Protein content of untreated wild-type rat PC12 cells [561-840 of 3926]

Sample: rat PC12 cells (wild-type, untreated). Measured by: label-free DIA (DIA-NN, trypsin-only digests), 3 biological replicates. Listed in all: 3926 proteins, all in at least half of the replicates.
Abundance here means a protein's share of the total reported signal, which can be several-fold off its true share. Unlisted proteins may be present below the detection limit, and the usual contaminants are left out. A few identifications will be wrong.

| Rank | Gene | Accession | Share (%) | Found in |
| --- | --- | --- | --- | --- |
| 561 | Csrp1 | P47875 | 0.031 | 3/3 |
| 562 | Septin2 | Q91Y81 | 0.031 | 3/3 |
| 563 | Cpped1 | Q66H71 | 0.031 | 3/3 |
| 564 | Rps23 | P62268 | 0.031 | 3/3 |
| 565 | Eif3l | A0A8I5ZLD0 | 0.031 | 3/3 |
| 566 | Eif2s1 | P68101 | 0.031 | 3/3 |
| 567 | Psmb7 | Q9JHW0 | 0.03 | 3/3 |
| 568 | Mcm3 | D3ZFP4 | 0.03 | 3/3 |
| 569 | Ppp1cb | P62142 | 0.03 | 3/3 |
| 570 | Rps7 | P62083 | 0.03 | 3/3 |
| 571 | Eif2s3 | P81795 | 0.03 | 3/3 |
| 572 | Rpl22l1 | A6IHJ4 | 0.03 | 3/3 |
| 573 | Snrpd3 | A0A8I6AKJ4 | 0.03 | 3/3 |
| 574 | Srsf5 | Q09167 | 0.03 | 3/3 |
| 575 | Pea15 | Q5U318 | 0.03 | 3/3 |
| 576 | Tpr | F1MA98 | 0.03 | 3/3 |
| 577 | Rpl23a | P62752 | 0.03 | 3/3 |
| 578 | Hexa | Q641X3 | 0.03 | 3/3 |
| 579 | Blvra | Q6AZ33 | 0.03 | 3/3 |
| 580 | Eif4e | P63074 | 0.03 | 3/3 |
| 581 | Ppp2r2a | P36876 | 0.03 | 3/3 |
| 582 | Etf1 | Q5U2Q7 | 0.03 | 3/3 |
| 583 | Pdap1 | Q62785 | 0.03 | 3/3 |
| 584 | Sncb | Q63754 | 0.03 | 3/3 |
| 585 | Washc5 | F1M1B3 | 0.03 | 3/3 |
| 586 | Cycs | P62898 | 0.029 | 3/3 |
| 587 | Atp6v1g1 | A0A8I6B3N3 | 0.029 | 3/3 |
| 588 | Sec31a | Q9Z2Q1 | 0.029 | 3/3 |
| 589 | Psmd4 | A0A8I6A4A3 | 0.029 | 3/3 |
| 590 | Pmm2 | F7F1X7 | 0.029 | 3/3 |
| 591 | Aldh9a1 | A0A0G2JSI1 | 0.029 | 3/3 |
| 592 | Rbpms | A0A8I6G705 | 0.029 | 3/3 |
| 593 | Crmp1 | Q62950 | 0.029 | 3/3 |
| 594 | Rps27l | P24051 | 0.029 | 3/3 |
| 595 | Hspa9 | P48721 | 0.029 | 3/3 |
| 596 | Rpl38 | P63174 | 0.029 | 3/3 |
| 597 | Cdc37 | Q63692 | 0.029 | 3/3 |
| 598 | Psmd6 | A0ABK0M4M7 | 0.029 | 3/3 |
| 599 | Eif3c | B5DFC8 | 0.029 | 3/3 |
| 600 | Epdr1 | Q5XII0 | 0.029 | 3/3 |
| 601 | Hdgfl3 | Q923W4 | 0.029 | 3/3 |
| 602 | Xpot | A0A8I5ZT11 | 0.029 | 3/3 |
| 603 | S100a1 | A0A8L2Q8M0 | 0.029 | 3/3 |
| 604 | Gtf2f1 | Q6AY96 | 0.029 | 3/3 |
| 605 | Clta | P08081 | 0.029 | 3/3 |
| 606 | Comt | P22734 | 0.029 | 3/3 |
| 607 | Ctc1 | A0A8I6AE77 | 0.029 | 3/3 |
| 608 | Prdx3 | Q9Z0V6 | 0.029 | 3/3 |
| 609 | Sord | P27867 | 0.029 | 3/3 |
| 610 | Iqgap1 | A0A8I6AJK7 | 0.029 | 3/3 |
| 611 | Gpd1 | O35077 | 0.028 | 3/3 |
| 612 | Hdac2 | A0A8I6AP99 | 0.028 | 3/3 |
| 613 | Psmc3 | A0A8I6A723 | 0.028 | 3/3 |
| 614 | Nudc | Q63525 | 0.028 | 3/3 |
| 615 | Npepl1 | A0A8I5Y6D5 | 0.028 | 3/3 |
| 616 | Cryl1 | Q811X6 | 0.028 | 3/3 |
| 617 | Rpl24 | P83732 | 0.028 | 3/3 |
| 618 | Necap1 | P69682 | 0.028 | 3/3 |
| 619 | Map1 | P01048 | 0.028 | 3/3 |
| 620 | Gstm7 | P08009 | 0.028 | 3/3 |
| 621 | Fkbp15 | A0A8I5ZXY2 | 0.028 | 3/3 |
| 622 | Eif3i | B0BNA7 | 0.028 | 3/3 |
| 623 | Nmral1 | A0A0G2K5K3 | 0.028 | 3/3 |
| 624 | Srsf1 | A0A8I6GMR8 | 0.028 | 3/3 |
| 625 | Mdp1 | D4A4U3 | 0.028 | 3/3 |
| 626 | Acy1a | Q6AYS7 | 0.028 | 3/3 |
| 627 | Ap2a1 | D3ZUY8 | 0.028 | 3/3 |
| 628 | Akr7a2 | Q8CG45 | 0.028 | 3/3 |
| 629 | Eif4g1 | D3ZU13 | 0.028 | 3/3 |
| 630 | Sec23a | A0A0G2JZM2 | 0.028 | 3/3 |
| 631 | Otub1 | B2RYG6 | 0.028 | 3/3 |
| 632 | Kif5b | Q2PQA9 | 0.027 | 3/3 |
| 633 | Rpl28l4 | A0ABK0LYR3 | 0.027 | 3/3 |
| 634 | Galns | Q32KJ6 | 0.027 | 3/3 |
| 635 | Pgm1 | A0A8I5ZRI9 | 0.027 | 3/3 |
| 636 | Psmb9 | Q6MGA6 | 0.027 | 3/3 |
| 637 | Pfdn1 | A0A8I6A4I0 | 0.027 | 3/3 |
| 638 | Tfg | A0A0G2K9K4 | 0.027 | 3/3 |
| 639 | Gmfb | Q63228 | 0.027 | 3/3 |
| 640 | Phgdh | O08651 | 0.027 | 3/3 |
| 641 | Copa | A0A8I5ZNF1 | 0.027 | 3/3 |
| 642 | Dpysl5 | Q9JHU0 | 0.027 | 3/3 |
| 643 | Ap2m1 | P84092 | 0.027 | 3/3 |
| 644 | Eml2 | Q6P6T4 | 0.027 | 3/3 |
| 645 | Tpd52l2 | Q6PCT3 | 0.027 | 3/3 |
| 646 | Pfdn6 | Q6MGC4 | 0.027 | 3/3 |
| 647 | Arcn1 | Q66H80 | 0.027 | 3/3 |
| 648 | Psmb8 | P28064 | 0.027 | 3/3 |
| 649 | Anxa2 | Q07936 | 0.027 | 3/3 |
| 650 | Ubqln2 | D4AA63 | 0.027 | 3/3 |
| 651 | Lsm3 | D4A7U6 | 0.027 | 3/3 |
| 652 | Usp11 | A0A8L2QN44 | 0.027 | 3/3 |
| 653 | Fkbp2 | A0A8I6GH88 | 0.027 | 3/3 |
| 654 | Sh3bgrl3 | B2RZ27 | 0.027 | 3/3 |
| 655 | Tcea1 | Q4KLL0 | 0.027 | 3/3 |
| 656 | Pdia4 | G3V6T7 | 0.027 | 3/3 |
| 657 | Pir | Q5M827 | 0.026 | 3/3 |
| 658 | Ass1 | P09034 | 0.026 | 3/3 |
| 659 | Actr2 | Q5M7U6 | 0.026 | 3/3 |
| 660 | Ddx5 | A0A8I6G4Y3 | 0.026 | 3/3 |
| 661 | Rars1 | P40329 | 0.026 | 3/3 |
| 662 | Acss2 | A0A8I6GJ11 | 0.026 | 3/3 |
| 663 | Ufd1 | Q9ES53 | 0.026 | 3/3 |
| 664 | Gss | P46413 | 0.026 | 3/3 |
| 665 | Dbi | P11030 | 0.026 | 3/3 |
| 666 | Gnpda1 | A0A8I6AB87 | 0.026 | 3/3 |
| 667 | Mycbp | A0A8I5ZT87 | 0.026 | 3/3 |
| 668 | Ddx3x | A0A0G2K719 | 0.026 | 3/3 |
| 669 | Ppp1ca | P62138 | 0.026 | 3/3 |
| 670 | Dnph1 | O35820 | 0.026 | 3/3 |
| 671 | Arfgap3 | Q4KLN7 | 0.026 | 3/3 |
| 672 | Psmc5 | P62198 | 0.026 | 3/3 |
| 673 | Psmd11 | F1LMZ8 | 0.026 | 3/3 |
| 674 | Psmd3 | A6HIT6 | 0.026 | 3/3 |
| 675 | Nae1 | A0A8I6A0P5 | 0.026 | 3/3 |
| 676 | Nagk | P81799 | 0.026 | 3/3 |
| 677 | Gns | A0A8J8YF65 | 0.026 | 3/3 |
| 678 | Rab3gap2 | D4ABP4 | 0.026 | 3/3 |
| 679 | Prkcsh | A0A8I6ADW9 | 0.026 | 3/3 |
| 680 | Mapt | A0A8I5YBN3 | 0.026 | 3/3 |
| 681 | Hdlbp | A6JR01 | 0.026 | 3/3 |
| 682 | Psmb3 | P40112 | 0.026 | 3/3 |
| 683 | Gspt1 | Q6AYD5 | 0.026 | 3/3 |
| 684 | Rps5 | B0BN81 | 0.026 | 3/3 |
| 685 | Trmt112 | B2RYS9 | 0.025 | 3/3 |
| 686 | Psmd9 | Q9WTV5 | 0.025 | 3/3 |
| 687 | Tnpo3 | D4AAM0 | 0.025 | 3/3 |
| 688 | Uba3 | Q99MI7 | 0.025 | 3/3 |
| 689 | Ugp2 | A0A0G2K542 | 0.025 | 3/3 |
| 690 | Ipo5 | A0ABK0LAL4 | 0.025 | 3/3 |
| 691 | Nploc4 | Q9ES54 | 0.025 | 3/3 |
| 692 | Fth1 | P19132 | 0.025 | 3/3 |
| 693 | Pdia6 | Q63081 | 0.025 | 3/3 |
| 694 | Gemin5 | D3ZGD0 | 0.025 | 3/3 |
| 695 | Snx2 | B2RYP4 | 0.025 | 3/3 |
| 696 | Rpl35 | P17078 | 0.025 | 3/3 |
| 697 | Prpf19 | Q9JMJ4 | 0.025 | 3/3 |
| 698 | Adgrl1 | O88917 | 0.025 | 3/3 |
| 699 | Api5 | B1WC49 | 0.025 | 3/3 |
| 700 | Cotl1 | B0BNA5 | 0.025 | 3/3 |
| 701 | Armc6 | B2RYL4 | 0.025 | 3/3 |
| 702 | Rexo2 | Q5U1X1 | 0.025 | 3/3 |
| 703 | Pelo | Q5XIP1 | 0.025 | 3/3 |
| 704 | Hexb | Q6AXR4 | 0.025 | 3/3 |
| 705 | Rab3c | P62824 | 0.024 | 3/3 |
| 706 | Actn4 | Q9QXQ0 | 0.024 | 3/3 |
| 707 | Sae1 | Q6AXQ0 | 0.024 | 3/3 |
| 708 | Memo1 | Q4QQR9 | 0.024 | 3/3 |
| 709 | Pura | A0A8I5YBE8 | 0.024 | 3/3 |
| 710 | Qdpr | P11348 | 0.024 | 3/3 |
| 711 | Snrpd1 | A6KNE7 | 0.024 | 3/3 |
| 712 | Mapk1 | P63086 | 0.024 | 3/3 |
| 713 | Vcl | P85972 | 0.024 | 3/3 |
| 714 | Naxe | B0BNM1 | 0.024 | 3/3 |
| 715 | Pin1 | A0ABK0KWT6 | 0.024 | 3/3 |
| 716 | Mcm5 | A0ABK0LW71 | 0.024 | 3/3 |
| 717 | Eif3d | Q6AYK8 | 0.024 | 3/3 |
| 718 | Mepce | G3V656 | 0.024 | 3/3 |
| 719 | Ces1f | Q64573 | 0.024 | 3/3 |
| 720 | Ube2d3 | P61078 | 0.024 | 3/3 |
| 721 | Sar1a | Q6AY18 | 0.024 | 3/3 |
| 722 | Syn2 | Q63537 | 0.024 | 3/3 |
| 723 | Rpa1 | A0A0G2KAT3 | 0.024 | 3/3 |
| 724 | Rpl19 | P84100 | 0.024 | 3/3 |
| 725 | Rps24 | P62850 | 0.024 | 3/3 |
| 726 | Gale | A0ABK0L7I7 | 0.024 | 3/3 |
| 727 | Uchl5 | A0ABK0LG34 | 0.023 | 3/3 |
| 728 | Glod4 | Q5I0D1 | 0.023 | 3/3 |
| 729 | ENSRNOG00000062895 | A0A8I5ZNK4 | 0.023 | 3/3 |
| 730 | Tpp2 | Q64560 | 0.023 | 3/3 |
| 731 | Pak2 | Q64303 | 0.023 | 3/3 |
| 732 | Crip2 | P36201 | 0.023 | 3/3 |
| 733 | Flnb | A0A0G2JXT8 | 0.023 | 3/3 |
| 734 | Nudt2 | Q6PEC0 | 0.023 | 3/3 |
| 735 | Nol3 | Q62881 | 0.023 | 3/3 |
| 736 | Srsf3 | A0A8I6A2P1 | 0.023 | 3/3 |
| 737 | Ssb | F7FK94 | 0.023 | 3/3 |
| 738 | Galc | A0A8I6AML4 | 0.023 | 3/3 |
| 739 | Rbm3 | Q925G0 | 0.023 | 3/3 |
| 740 | Coro1b | A0A8I5ZSU6 | 0.023 | 3/3 |
| 741 | Arpc5l | A1L108 | 0.023 | 3/3 |
| 742 | Hsph1 | Q66HA8 | 0.023 | 3/3 |
| 743 | Pdxp | Q8VD52 | 0.023 | 3/3 |
| 744 | Copg2 | A0A0H2UHV9 | 0.023 | 3/3 |
| 745 | Bag6 | Q6MG49 | 0.023 | 3/3 |
| 746 | Eif3j | A0JPM9 | 0.023 | 3/3 |
| 747 | Atp6v1e1 | Q6PCU2 | 0.023 | 3/3 |
| 748 | Vps26b | B1WBS4 | 0.023 | 3/3 |
| 749 | Acad10 | A0ABZ3NNP8 | 0.023 | 3/3 |
| 750 | Dpy30 | A0ABK0LYC3 | 0.023 | 3/3 |
| 751 | Rpl18a | P62718 | 0.023 | 3/3 |
| 752 | Rab7a | P09527 | 0.023 | 3/3 |
| 753 | Ripor2 | Q7TP54 | 0.023 | 3/3 |
| 754 | Lancl1 | A0A8L2QA50 | 0.023 | 3/3 |
| 755 | S100a5 | P63083 | 0.023 | 3/3 |
| 756 | Mat2b | Q5U2R0 | 0.023 | 3/3 |
| 757 | Coro7 | O35828 | 0.023 | 3/3 |
| 758 | Hnrnpdl | Q3SWU3 | 0.023 | 3/3 |
| 759 | Eif3e | Q641X8 | 0.022 | 3/3 |
| 760 | Lsm8 | A6IE42 | 0.022 | 3/3 |
| 761 | Tagln3 | P37805 | 0.022 | 3/3 |
| 762 | Rab5c | B0BNK1 | 0.022 | 3/3 |
| 763 | Tuba8 | Q6AY56 | 0.022 | 3/3 |
| 764 | Braf | A0A8I6ADL5 | 0.022 | 3/3 |
| 765 | Plpbp | A0A8I5YBG7 | 0.022 | 3/3 |
| 766 | Mtrex | A0A8I5Y1Z8 | 0.022 | 3/3 |
| 767 | Npm1 | P13084 | 0.022 | 3/3 |
| 768 | Dtx3l | D3Z8X6 | 0.022 | 3/3 |
| 769 | Tln1 | A0A8I6ABG6 | 0.022 | 3/3 |
| 770 | Lrrc47 | F1LT49 | 0.022 | 3/3 |
| 771 | Alad | A0A8I6AS85 | 0.022 | 3/3 |
| 772 | Copg1 | Q4AEF8 | 0.022 | 3/3 |
| 773 | Hspa1l | P55063 | 0.022 | 3/3 |
| 774 | Fbl | P22509 | 0.022 | 3/3 |
| 775 | Atox1 | Q9WUC4 | 0.022 | 3/3 |
| 776 | Rpl35a | P04646 | 0.022 | 3/3 |
| 777 | Get3 | G3V9T7 | 0.022 | 3/3 |
| 778 | Gps1 | P97834 | 0.022 | 3/3 |
| 779 | Psma8 | F1M6I7 | 0.022 | 2/3 |
| 780 | Xpnpep1 | A0A0G2JV31 | 0.022 | 3/3 |
| 781 | Adk | A0A0G2JSL8 | 0.022 | 3/3 |
| 782 | Naa15 | A0A8I6A145 | 0.022 | 3/3 |
| 783 | Cbx3 | Q5RJK5 | 0.022 | 3/3 |
| 784 | Bpnt1 | Q9Z1N4 | 0.022 | 3/3 |
| 785 | LOC134482358 | A0ABK0KXE0 | 0.022 | 3/3 |
| 786 | Npepps | F1M9V7 | 0.022 | 3/3 |
| 787 | Uckl1 | A0A8I6AMB1 | 0.022 | 3/3 |
| 788 | Zcchc8 | A0A8I6GJE8 | 0.022 | 3/3 |
| 789 | Ap2a2 | P18484 | 0.022 | 3/3 |
| 790 | Cul5 | Q9JJ31 | 0.022 | 3/3 |
| 791 | Dnm1 | A0A8I6ALW7 | 0.021 | 3/3 |
| 792 | Pfkp | P47860 | 0.021 | 3/3 |
| 793 | Rcor1 | M0R3J8 | 0.021 | 3/3 |
| 794 | Apeh | P13676 | 0.021 | 3/3 |
| 795 | Hspd1 | P63039 | 0.021 | 3/3 |
| 796 | Rpa2 | Q63528 | 0.021 | 3/3 |
| 797 | Ppp4c | Q5BJ92 | 0.021 | 3/3 |
| 798 | Atp6v1c1 | Q5FVI6 | 0.021 | 3/3 |
| 799 | Eif3k | A0A8I5ZX76 | 0.021 | 3/3 |
| 800 | Nsf | Q9QUL6 | 0.021 | 3/3 |
| 801 | Irf2bp2 | A0A8I5ZR43 | 0.021 | 3/3 |
| 802 | Plaa | P54319 | 0.021 | 3/3 |
| 803 | Cops6 | A0ABK0L7E1 | 0.021 | 3/3 |
| 804 | Zfand6 | Q6DGF4 | 0.021 | 3/3 |
| 805 | Ppp2ca | P63331 | 0.021 | 3/3 |
| 806 | Blmh | P70645 | 0.021 | 3/3 |
| 807 | Slc4a1ap | A0A8I6A1K0 | 0.021 | 3/3 |
| 808 | Pus7 | A0A8I5ZQ13 | 0.021 | 3/3 |
| 809 | Vps29 | B2RZ78 | 0.021 | 3/3 |
| 810 | Pdlim1 | P52944 | 0.021 | 3/3 |
| 811 | Zfp706 | A0A0G2K1A1 | 0.021 | 3/3 |
| 812 | Csde1 | P18395 | 0.021 | 3/3 |
| 813 | Xpo4 | A0ABK0LER7 | 0.021 | 3/3 |
| 814 | Hmbs | A0A8I5ZK51 | 0.02 | 3/3 |
| 815 | Cops4 | Q68FS2 | 0.02 | 3/3 |
| 816 | Pa2g4 | Q6AYD3 | 0.02 | 3/3 |
| 817 | Psph | Q5M819 | 0.02 | 3/3 |
| 818 | Nampt | Q80Z29 | 0.02 | 3/3 |
| 819 | Osbp | D4A9D8 | 0.02 | 3/3 |
| 820 | Rab1A | Q6NYB7 | 0.02 | 3/3 |
| 821 | Eif4a3 | Q3B8Q2 | 0.02 | 3/3 |
| 822 | Uso1 | P41542 | 0.02 | 3/3 |
| 823 | Rpl23 | P62832 | 0.02 | 3/3 |
| 824 | Chga | P10354 | 0.02 | 3/3 |
| 825 | Diablol1 | D4A7Z5 | 0.02 | 3/3 |
| 826 | Shmt1 | A0ABK0LRM4 | 0.02 | 3/3 |
| 827 | Klc1 | P37285 | 0.02 | 3/3 |
| 828 | Idh3g | P41565 | 0.02 | 3/3 |
| 829 | Qars1 | Q66H61 | 0.02 | 3/3 |
| 830 | Cdk6 | F1MA87 | 0.02 | 3/3 |
| 831 | H1-4 | P15865 | 0.02 | 3/3 |
| 832 | Ehd3 | Q8R491 | 0.02 | 3/3 |
| 833 | Septin11 | B3GNI6 | 0.02 | 3/3 |
| 834 | Eif2b5 | Q64350 | 0.02 | 3/3 |
| 835 | Cs | A0A8I6GES0 | 0.02 | 3/3 |
| 836 | Bub3 | A0A8I5ZYB5 | 0.02 | 3/3 |
| 837 | Ilf2 | B2RZC6 | 0.02 | 3/3 |
| 838 | Akr1b10 | A0A8I5ZY17 | 0.02 | 3/3 |
| 839 | Gclc | P19468 | 0.02 | 3/3 |
| 840 | Dbnl | Q9JHL4 | 0.02 | 3/3 |